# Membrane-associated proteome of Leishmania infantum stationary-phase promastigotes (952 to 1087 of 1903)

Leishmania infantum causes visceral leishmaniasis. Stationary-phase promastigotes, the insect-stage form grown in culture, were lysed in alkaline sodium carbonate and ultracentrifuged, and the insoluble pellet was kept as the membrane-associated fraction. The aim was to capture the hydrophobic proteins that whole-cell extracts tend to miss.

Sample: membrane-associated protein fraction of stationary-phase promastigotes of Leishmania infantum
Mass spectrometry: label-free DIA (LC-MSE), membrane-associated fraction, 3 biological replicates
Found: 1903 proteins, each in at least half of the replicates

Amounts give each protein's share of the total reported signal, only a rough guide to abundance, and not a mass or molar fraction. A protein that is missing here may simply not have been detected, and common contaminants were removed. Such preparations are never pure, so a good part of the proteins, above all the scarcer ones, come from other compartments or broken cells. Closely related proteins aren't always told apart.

952. LmxM.06.0560 (deoxyuridine triphosphatase, putative) [0.018%]
953. LinJ.30.2380 (ADP-ribosylation factor-like protein) [0.018%]
954. LmxM.27.0300 (methylmalonyl-coenzyme a mutase, putative) [0.018%]
955. LmxM.29.2390 (hypothetical protein, conserved) [0.018%]
956. LinJ.24.0180 (hypothetical protein, conserved) [0.018%]
957. LmxM.21.0820 (Temperature dependent protein affecting M2 dsRNA replication, putative) [0.018%]
958. LmxM.15.0370 (60S acidic ribosomal protein, putative) [0.018%]
959. LmxM.20.1280 (calpain-like cysteine peptidase, putative) [0.018%]
960. LmxM.05.0880 (hypothetical protein, conserved) [0.018%]
961. LmxM.31.2150 (hypothetical protein, conserved) [0.018%]
962. LmxM.08_29.0120 (proteasome regulatory non-ATPase subunit, putative) [0.018%]
963. LmxM.13.1050 (Dpy-30 motif containing protein, putative) [0.018%]
964. LinJ.34.0950 (ubiquitin-conjugating enzyme E2, putative) [0.018%]
965. LmxM.10.1080 (Eukaryotic translation initiation factor 4 gamma 5) [0.018%]
966. LmxM.36.2270 (hypothetical protein, unknown function) [0.018%]
967. LmxM.25.1100 (DNAj-like protein) [0.018%]
968. LmxM.32.0410 (DNA mismatch repair protein MSH2, putative) [0.018%]
969. LmxM.36.4360 (Regulatory particle triple-A ATPase subunit 6) [0.018%]
970. LmxM.32.2610 (Mitochondrial-processing peptidase subunit alpha) [0.018%]
971. LmxM.15.1290 (mitochondrial DNA topoisomerase II) [0.018%]
972. LmxM.33.2200 (thioredoxin, putative) [0.018%]
973. LmxM.20.0260 (Midasin, putative) [0.018%]
974. LmxM.33.4550 (cell differentiation protein-like protein) [0.018%]
975. LmxM.29.0630 (histidyl-tRNA synthetase, putative) [0.018%]
976. LinJ.34.0780 (CBF/Mak21 family, putative) [0.018%]
977. LmxM.32.1500 (hypothetical protein, conserved) [0.017%]
978. LmxM.34.3860 (T-complex protein 1, eta subunit, putative) [0.017%]
979. LmxM.34.0690 (Tetratricopeptide repeat, putative) [0.017%]
980. LmxM.19.0090 (hypothetical protein, conserved) [0.017%]
981. LmxM.18.0510 (aconitase, putative) [0.017%]
982. LmxM.15.0770 (protein kinase, putative) [0.017%]
983. LmxM.29.3280 (serine/threonine phosphatase, putative) [0.017%]
984. LmxM.22.0780 (NADH-cytochrome b5 reductase, putative) [0.017%]
985. LmxM.06.0570 (60S ribosomal protein L23a, putative) [0.017%]
986. LmxM.34.3900 (hypothetical protein, conserved) [0.017%]
987. LmxM.20.0375 (Metallo-dependent phosphatase-like domain-containing protein) [0.017%]
988. LmxM.08_29.0940 (hypothetical protein, conserved) [0.017%]
989. LmxM.28.2310 (Eukaryotic translation initiation factor 3 subunit E) [0.017%]
990. LmxM.36.6330 (hypothetical protein, conserved) [0.017%]
991. LmxM.03.0080 (glycerol-3-phosphate acyl transferase) [0.017%]
992. LmxM.13.1100 (leucyl-tRNA synthetase, putative) [0.017%]
993. LinJ.30.2920 (aldehyde dehydrogenase, putative) [0.017%]
994. LmxM.22.1360 (farnesyl pyrophosphate synthase, putative) [0.017%]
995. LmxM.27.2120 (MSP (Major sperm protein) domain containing protein, putative) [0.017%]
996. LmxM.29.3380 (PAS-domain containing phosphoglycerate kinase, putative) [0.017%]
997. LmxM.15.0780 (hypothetical protein, conserved) [0.017%]
998. LmxM.08.0410 (WD domain, G-beta repeat, putative) [0.017%]
999. LinJ.32.2280 (hypothetical protein, conserved) [0.017%]
1000. LmxM.13.0460 (hypothetical protein, conserved) [0.017%]
1001. LmxM.36.2250 (developmentally regulated GTP-binding protein 1, putative) [0.017%]
1002. LmxM.29.2050 (ferric reductase transmembrane protein-like protein) [0.017%]
1003. LmxM.08.0320 (mitochondrial associated ribonuclease, putative) [0.017%]
1004. LmxM.32.1680 (thiamine biosynthesis-like protein) [0.017%]
1005. LinJ.30.3260 (hypothetical protein, conserved) [0.017%]
1006. LmxM.34.3710 (hypothetical protein, conserved) [0.017%]
1007. LmxM.29.3410 (hypothetical protein, conserved) [0.017%]
1008. LinJ.09.0940 (phospholipid transporting ATPase-like protein, putative) [0.017%]
1009. LmxM.17.0070 (ADP-ribosylation factor, putative) [0.017%]
1010. LmxM.16.0250 (protein tyrosine phosphatase-likie protein) [0.017%]
1011. LinJ.29.2250 (C-8 sterol isomerase-like protein) [0.017%]
1012. LinJ.31.2720 (acetoin dehydrogenase e3 component-like protein) [0.016%]
1013. LinJ.10.0100 (PSP1 C-terminal conserved region, putative) [0.016%]
1014. LmxM.10.0890 (FKBP-type peptidyl-prolyl cis-trans isomerase, putative) [0.016%]
1015. LmxM.33.0040 (DnaJ domain containing protein, putative) [0.016%]
1016. LmxM.27.2360 (hypothetical protein, conserved) [0.016%]
1017. LmxM.23.0570 (MYCBP-associated protein family, putative) [0.016%]
1018. LinJ.23.0120 (GDP-mannose pyrophosphorylase) [0.016%]
1019. LmxM.32.2540 (metallo-peptidase, Clan MA(E) Family M32) [0.016%]
1020. LmxM.06.0110 (hypothetical protein, conserved) [0.016%]
1021. LmxM.32.2460 (Flagellum attachment zone protein 12) [0.016%]
1022. LinJ.09.0430 (catalytic subunit of the vacuolar transporter chaperone 4, putative) [0.016%]
1023. LinJ.28.0650 (dynein heavy chain, putative) [0.016%]
1024. LmxM.27.1310 (arginyl-tRNA synthetase, putative) [0.016%]
1025. LinJ.35.4700 (chaperone protein DnaJ, putative) [0.016%]
1026. LmxM.29.0140 (Yip1 domain containing protein, putative) [0.016%]
1027. LmxM.22.1620 (hypothetical protein, conserved) [0.016%]
1028. LmxM.21.0850 (xanthine phosphoribosyltransferase) [0.016%]
1029. LmxM.33.0080 (glucose-6-phosphate dehydrogenase) [0.016%]
1030. LmxM.31.1360 (RNA capping enzyme, cytoplasmic) [0.016%]
1031. LmxM.23.0360 (NADP-dependent alcohol dehydrogenase, putative) [0.016%]
1032. LmxM.12.0867 (hypothetical protein, conserved) [0.016%]
1033. LmxM.29.1930 (succinyl-coa:3-ketoacid-coenzyme a transferase- like protein) [0.016%]
1034. LmxM.34.3720 (hypothetical protein, conserved) [0.016%]
1035. LmxM.18.1480 (NADH-ubiquinone oxidoreductase complex I subunit, putative) [0.016%]
1036. LmxM.28.2180 (hypothetical protein, conserved) [0.016%]
1037. LmxM.29.0240 (hypothetical protein, conserved) [0.016%]
1038. LmxM.25.1630 (diacylglycerol acyltransferase, putative) [0.016%]
1039. LinJ.34.0070 (ascorbate peroxidase, putative) [0.016%]
1040. LmxM.02.0360 (casein kinase II, alpha chain, putative) [0.016%]
1041. LinJ.10.0390 (folate/biopterin transporter, putative) [0.016%]
1042. LmxM.36.4520 (hypothetical protein, conserved) [0.016%]
1043. LmxM.19.0230 (Complex 1 protein (LYR family), putative) [0.015%]
1044. LmxM.27.2100 (RNA-binding protein, putative) [0.015%]
1045. LmxM.34.0050 (2-oxoisovalerate dehydrogenase beta subunit, mitochondrial precursor, putative) [0.015%]
1046. LmxM.14.1340 (delta-6 fatty acid desaturase, putative) [0.015%]
1047. LinJ.23.0300 (argininosuccinate synthase, putative) [0.015%]
1048. LmxM.14.1380 (hypothetical protein, unknown function) [0.015%]
1049. LmxM.10.1290 (Protein of unknown function (DUF1861), putative) [0.015%]
1050. LinJ.22.0810 (hypothetical protein, conserved) [0.015%]
1051. LmxM.34.4700 (Kinesin-13 6, putative) [0.015%]
1052. LinJ.25.0500 (RNA-binding protein, putative, UPB1) [0.015%]
1053. LinJ.27.1610 (eukaryotic translation release factor, putative) [0.015%]
1054. LinJ.15.1540 (cAMP specific phosphodiesterase, putative) [0.015%]
1055. LmxM.32.2560 (Unc104-like kinesin, putative) [0.015%]
1056. LmxM.36.2830 (pre-mRNA splicing factor ATP-dependent RNA helicase, putative) [0.015%]
1057. LmxM.31.0520 (profilin, putative) [0.015%]
1058. LmxM.27.1870 (trypanothione synthetase) [0.015%]
1059. LmxM.32.0450 (hypothetical protein, conserved) [0.015%]
1060. LmxM.02.0740 (peptidyl dipeptidase, putative) [0.015%]
1061. LmxM.33.0060 (hypothetical protein, conserved) [0.015%]
1062. LmxM.28.2260 (glycosomal membrane protein, putative) [0.015%]
1063. LmxM.31.0440 (Protein of unknown function (DUF1279), putative) [0.015%]
1064. LmxM.07.0640 (eukaryotic translation initiation factor 3 subunit h) [0.015%]
1065. LmxM.05.0960 (metallo-peptidase, Clan M-, Family M49) [0.015%]
1066. LinJ.19.0220 (Complex 1 protein (LYR family), putative) [0.015%]
1067. LmxM.11.0810 (hypothetical protein, conserved) [0.015%]
1068. LmxM.29.3220 (hypothetical protein, conserved) [0.015%]
1069. LmxM.21.1563 (choline dehydrogenase, like protein) [0.015%]
1070. LmxM.07.0630 (vacuolar-type Ca2+-ATPase, putative) [0.015%]
1071. LmxM.08_29.0070 (syntaxin, putative) [0.015%]
1072. LinJ.26.1460 (hypothetical protein, conserved) [0.015%]
1073. LmxM.22.0620 (proteasome regulatory ATPase subunit 5, putative) [0.015%]
1074. LmxM.30.1070 (biotin/lipoate protein ligase-like protein) [0.015%]
1075. LinJ.36.0620 (Elongation factor G1, mitochondrial, putative) [0.015%]
1076. LmxM.24.0330 (Mitochondrial small ribosomal subunit Rsm22, putative) [0.015%]
1077. LmxM.33.3050 (cytochrome b5-like Heme/Steroid binding domain containing protein, putative) [0.015%]
1078. LinJ.36.6360 (CCR4-NOT transcription complex subunit 10, putative) [0.015%]
1079. LmxM.31.0490 (Ras-related protein Rab4, putative) [0.015%]
1080. LmxM.29.0370 (mitogen-activated protein kinase, putative) [0.014%]
1081. LmxM.01.0690 (PLAC8 family, putative) [0.014%]
1082. LmxM.11.0210 (acidocalcisomal pyrophosphatase) [0.014%]
1083. LmxM.21.1500 (hypothetical protein, conserved) [0.014%]
1084. LmxM.01.0620 (hypothetical protein, conserved) [0.014%]
1085. LmxM.32.2810 (transcription elongation factor-like protein) [0.014%]
1086. LmxM.24.2180 (Trypanosome basal body component protein) [0.014%]
1087. LmxM.20.1140 (protein transport protein YIF1, putative) [0.014%]